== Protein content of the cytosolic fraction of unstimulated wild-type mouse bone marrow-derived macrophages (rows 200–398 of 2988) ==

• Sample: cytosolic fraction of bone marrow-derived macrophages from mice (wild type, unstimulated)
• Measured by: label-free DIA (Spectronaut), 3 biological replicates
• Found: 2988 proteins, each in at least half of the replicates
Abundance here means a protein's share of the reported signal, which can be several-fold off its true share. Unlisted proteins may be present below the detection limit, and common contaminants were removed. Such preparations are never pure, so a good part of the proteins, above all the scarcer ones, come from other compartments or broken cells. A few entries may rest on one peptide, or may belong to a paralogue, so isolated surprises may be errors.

rank	symbol	protein	share (%)
200	Nap1l4	Nucleosome assembly protein 1-like 4	0.07
201	Hmgb1	High mobility group protein B1	0.069
202	Ube2k	Ubiquitin-conjugating enzyme E2 K	0.069
203	Gclm	Glutamate--cysteine ligase regulatory subunit	0.069
204	Lta4h	Leukotriene A-4 hydrolase	0.069
205	Jpt2	Jupiter microtubule associated homolog 2	0.068
206	Tars1	Threonine--tRNA ligase 1, cytoplasmic	0.068
207	Atp6v1b2	V-type proton ATPase subunit B, brain isoform	0.067
208	Nudc	Nuclear migration protein nudC	0.067
209	Akr1b7	Aldo-keto reductase family 1 member B7	0.067
210	Trim16	Tripartite motif-containing protein 16	0.067
211	Gnai2	Guanine nucleotide-binding protein G(i) subunit alpha-2	0.067
212	Set	Protein SET	0.067
213	Ostf1	Osteoclast-stimulating factor 1	0.066
214	Atox1	Copper transport protein ATOX1	0.066
215	Impa1	Inositol monophosphatase 1	0.066
216	Txnl1	Thioredoxin-like protein 1	0.065
217	Ppa1	Inorganic pyrophosphatase	0.065
218	Anxa4	Annexin A4	0.065
219	Gart	Trifunctional purine biosynthetic protein adenosine-3	0.065
220	Cct4	T-complex protein 1 subunit delta	0.064
221	Bin2	Bridging integrator 2	0.063
222	Nans	N-acetylneuraminate-9-phosphate synthase	0.063
223	Iars1	Isoleucine--tRNA ligase, cytoplasmic	0.063
224	Eprs1	Bifunctional glutamate/proline--tRNA ligase	0.063
225	Pitpna	Phosphatidylinositol transfer protein alpha isoform	0.063
226	Gstm2	Glutathione S-transferase Mu 2	0.063
227	Cct3	T-complex protein 1 subunit gamma	0.063
228	Impdh2	Inosine-5'-monophosphate dehydrogenase 2	0.062
229	Eif5a	Eukaryotic translation initiation factor 5A-1	0.062
230	Rps5	Small ribosomal subunit protein uS7	0.062
231	Dbi	Acyl-CoA-binding protein	0.062
232	Akr1b8	Aldose reductase-related protein 2	0.061
233	Pls3	Plastin-3	0.061
234	Ube2d3	Ubiquitin-conjugating enzyme E2 D3	0.061
235	Ide	Insulin-degrading enzyme	0.06
236	Stip1	Stress-induced-phosphoprotein 1	0.059
237	Snx2	Sorting nexin-2	0.059
238	Rab11b	Ras-related protein Rab-11B	0.058
239	Nt5c	5'(3')-deoxyribonucleotidase, cytosolic type	0.058
240	Psmd13	26S proteasome non-ATPase regulatory subunit 13	0.058
241	Hspa5	Endoplasmic reticulum chaperone BiP	0.058
242	Nsfl1c	NSFL1 cofactor p47	0.058
243	Sqstm1	Sequestosome-1	0.058
244	Ctsb	Cathepsin B	0.057
245	Psmb4	Proteasome subunit beta type-4	0.057
246	Ptpa	Serine/threonine-protein phosphatase 2A activator	0.056
247	Psmc2	26S proteasome regulatory subunit 7	0.056
248	Tpd52	Tumor protein D52	0.056
249	Pycard	Apoptosis-associated speck-like protein containing a CARD	0.056
250	Jpt1	Jupiter microtubule associated homolog 1	0.055
251	Nubp1	Cytosolic Fe-S cluster assembly factor NUBP1	0.055
252	Abracl	Costars family protein ABRACL	0.055
253	Srm	Spermidine synthase	0.055
254	Dbnl	Drebrin-like protein	0.055
255	Rab5c	Ras-related protein Rab-5C	0.055
256	Dars1	Aspartate--tRNA ligase, cytoplasmic	0.055
257	Il1b	Interleukin-1 beta	0.055
258	Snx1	Sorting nexin-1	0.055
259	Kctd12	BTB/POZ domain-containing protein KCTD12	0.055
260	Rad23b	UV excision repair protein RAD23 homolog B	0.054
261	Acly	ATP-citrate synthase	0.054
262	Hars1	Histidine--tRNA ligase, cytoplasmic	0.054
263	Yars1	Tyrosine--tRNA ligase, cytoplasmic	0.054
264	Sumo3	Small ubiquitin-related modifier 3	0.053
265	Phgdh	D-3-phosphoglycerate dehydrogenase	0.053
266	Fdps	Farnesyl pyrophosphate synthase	0.052
267	Pygl	Glycogen phosphorylase, liver form	0.052
268	Sergef	Secretion-regulating guanine nucleotide exchange factor	0.052
269	P4hb	Protein disulfide-isomerase	0.052
270	Usp14	Ubiquitin carboxyl-terminal hydrolase 14	0.052
271	Ola1	Obg-like ATPase 1	0.051
272	Sars1	Serine--tRNA ligase, cytoplasmic	0.051
273	Gars1	Glycine--tRNA ligase	0.051
274	Erp29	Endoplasmic reticulum resident protein 29	0.051
275	Sgta	Small glutamine-rich tetratricopeptide repeat-containing protein alpha	0.051
276	Gnpda1	Glucosamine-6-phosphate deaminase 1	0.05
277	Clic4	Chloride intracellular channel protein 4	0.05
278	Mtap	S-methyl-5'-thioadenosine phosphorylase	0.05
279	Anxa7	Annexin A7	0.049
280	Isyna1	Inositol-3-phosphate synthase 1	0.049
281	Ube2m	NEDD8-conjugating enzyme Ubc12	0.049
282	Lsm4	U6 snRNA-associated Sm-like protein LSm4	0.048
283	Ptgr1	Prostaglandin reductase 1	0.048
284	Vim	Vimentin	0.048
285	H2ac4/H2ac6/H2ac7/…	Histone H2A type 1-B	0.048
286	Arpc3	Actin-related protein 2/3 complex subunit 3	0.047
287	Cars1	Cysteine--tRNA ligase, cytoplasmic	0.047
288	Snx5	Sorting nexin-5	0.047
289	Rab5a	Ras-related protein Rab-5A	0.047
290	Tsn	Translin	0.047
291	Mat2a	S-adenosylmethionine synthase isoform type-2	0.047
292	Pmm2	Phosphomannomutase 2	0.046
293	Hdgfl2	Hepatoma-derived growth factor-related protein 2	0.046
294	Fermt3	Fermitin family homolog 3	0.046
295	Cltc	Clathrin heavy chain 1	0.046
296	Hnrnpk	Heterogeneous nuclear ribonucleoprotein K	0.046
297	Ubxn1	UBX domain-containing protein 1	0.046
298	Twf1	Twinfilin-1	0.046
299	Rhog	Rho-related GTP-binding protein RhoG	0.046
300	Atp6v1e1	V-type proton ATPase subunit E 1	0.045
301	Ppp2r1a	Serine/threonine-protein phosphatase 2A 65 kDa regulatory subunit A alpha isoform	0.045
302	Ddt	D-dopachrome decarboxylase	0.045
303	Nedd8	Ubiquitin-like protein NEDD8	0.045
304	Usp5	Ubiquitin carboxyl-terminal hydrolase 5	0.044
305	Uba2	SUMO-activating enzyme subunit 2	0.044
306	Nampt	Nicotinamide phosphoribosyltransferase	0.044
307	Actn4	Alpha-actinin-4	0.044
308	Adh5	Alcohol dehydrogenase class-3	0.044
309	Rap1a	Ras-related protein Rap-1A	0.044
310	Capn2	Calpain-2 catalytic subunit	0.044
311	Pgp	Glycerol-3-phosphate phosphatase	0.044
312	Rars1	Arginine--tRNA ligase, cytoplasmic	0.043
313	Psmd14	26S proteasome non-ATPase regulatory subunit 14	0.043
314	Paics	Bifunctional phosphoribosylaminoimidazole carboxylase/phosphoribosylaminoimidazole succinocarboxamide synthetase	0.043
315	Rhoa	Transforming protein RhoA	0.043
316	Psmc1	26S proteasome regulatory subunit 4	0.043
317	Ckmt1/Ckmt2	Creatine kinase U-type, mitochondrial	0.043
318	Cct2	T-complex protein 1 subunit beta	0.043
319	S100a13	Protein S100-A13	0.042
320	Pfas	Phosphoribosylformylglycinamidine synthase	0.042
321	Eif4b	Eukaryotic translation initiation factor 4B	0.042
322	Anp32b	Acidic leucine-rich nuclear phosphoprotein 32 family member B	0.042
323	Tcp1	T-complex protein 1 subunit alpha	0.042
324	Psmd11	26S proteasome non-ATPase regulatory subunit 11	0.042
325	Pitpnb	Phosphatidylinositol transfer protein beta isoform	0.042
326	Apobr	Apolipoprotein B receptor	0.041
327	Acp1	Low molecular weight phosphotyrosine protein phosphatase	0.041
328	Mtpn	Myotrophin	0.041
329	Myg1	MYG1 exonuclease	0.041
330	Dpp3	Dipeptidyl peptidase 3	0.041
331	Pafah1b2	Platelet-activating factor acetylhydrolase IB subunit alpha2	0.041
332	Nsun2	RNA cytosine C(5)-methyltransferase NSUN2	0.041
333	Psma2	Proteasome subunit alpha type-2	0.041
334	Elob	Elongin-B	0.041
335	Rap1gds1	Rap1 GTPase-GDP dissociation stimulator 1	0.041
336	Arpc1b	Actin-related protein 2/3 complex subunit 1B	0.04
337	Gspt1	Eukaryotic peptide chain release factor GTP-binding subunit ERF3A	0.04
338	Fasn	Fatty acid synthase	0.04
339	Psme2	Proteasome activator complex subunit 2	0.04
340	Psma5	Proteasome subunit alpha type-5	0.04
341	Cct7	T-complex protein 1 subunit eta	0.04
342	Fubp1	Far upstream element-binding protein 1	0.04
343	Actr2	Actin-related protein 2	0.04
344	H2bc7/H2bc3/H2bc12/…	Histone H2B type 1-F/J/L	0.039
345	Ncf1	Neutrophil cytosol factor 1	0.039
346	Adss1	Adenylosuccinate synthetase isozyme 1	0.039
347	Pcbp2	Poly(rC)-binding protein 2	0.039
348	Fen1	Flap endonuclease 1	0.039
349	Hk1	Hexokinase-1	0.039
350	Spr	Sepiapterin reductase	0.039
351	Wars1	Tryptophan--tRNA ligase, cytoplasmic	0.038
352	Psmd2	26S proteasome non-ATPase regulatory subunit 2	0.038
353	Snx3	Sorting nexin-3	0.038
354	Adrm1	Proteasomal ubiquitin receptor ADRM1	0.037
355	Nktr	NK-tumor recognition protein	0.037
356	Anp32e	Acidic leucine-rich nuclear phosphoprotein 32 family member E	0.037
357	Pak2	Serine/threonine-protein kinase PAK 2	0.037
358	Ube2d2	Ubiquitin-conjugating enzyme E2 D2	0.037
359	Psmd12	26S proteasome non-ATPase regulatory subunit 12	0.037
360	Pepd	Xaa-Pro dipeptidase	0.037
361	Hk2	Hexokinase-2	0.037
362	Xdh	Xanthine dehydrogenase/oxidase	0.037
363	Hsp90b1	Endoplasmin	0.037
364	Mvp	Major vault protein	0.037
365	Tpp2	Tripeptidyl-peptidase 2	0.036
366	Csk	Tyrosine-protein kinase CSK	0.036
367	Cct6a	T-complex protein 1 subunit zeta	0.036
368	Renbp	N-acylglucosamine 2-epimerase	0.036
369	Grb2	Growth factor receptor-bound protein 2	0.036
370	Ass1	Argininosuccinate synthase	0.036
371	Cse1l	Exportin-2	0.036
372	Ahsa1	Activator of 90 kDa heat shock protein ATPase homolog 1	0.036
373	Coro7	Coronin-7	0.036
374	Arpc5	Actin-related protein 2/3 complex subunit 5	0.036
375	Ncf2	Neutrophil cytosol factor 2	0.036
376	Tmod3	Tropomodulin-3	0.036
377	Blmh	Bleomycin hydrolase	0.036
378	Itpa	Inosine triphosphate pyrophosphatase	0.036
379	Xpnpep1	Xaa-Pro aminopeptidase 1	0.035
380	Otub1	Ubiquitin thioesterase OTUB1	0.035
381	Plcg2	1-phosphatidylinositol 4,5-bisphosphate phosphodiesterase gamma-2	0.035
382	Nrdc	Nardilysin	0.035
383	Mad2l1	Mitotic spindle assembly checkpoint protein MAD2A	0.035
384	Hnrnpab	Heterogeneous nuclear ribonucleoprotein A/B	0.035
385	Tubb6	Tubulin beta-6 chain	0.035
386	Gsr	Glutathione reductase, mitochondrial	0.035
387	Add3	Gamma-adducin	0.035
388	Cct5	T-complex protein 1 subunit epsilon	0.035
389	Prkaca	cAMP-dependent protein kinase catalytic subunit alpha	0.035
390	Pygb	Glycogen phosphorylase, brain form	0.034
391	Aldoc	Fructose-bisphosphate aldolase C	0.034
392	Ppp2r2a	Serine/threonine-protein phosphatase 2A 55 kDa regulatory subunit B alpha isoform	0.034
393	Lars1	Leucine--tRNA ligase, cytoplasmic	0.034
394	Psmc3	26S proteasome regulatory subunit 6A	0.034
395	Habp2	Factor VII-activating protease	0.034
396	Ube4b	Ubiquitin conjugation factor E4 B	0.034
397	Psmd8	26S proteasome non-ATPase regulatory subunit 8	0.034
398	Galk1	Galactokinase	0.034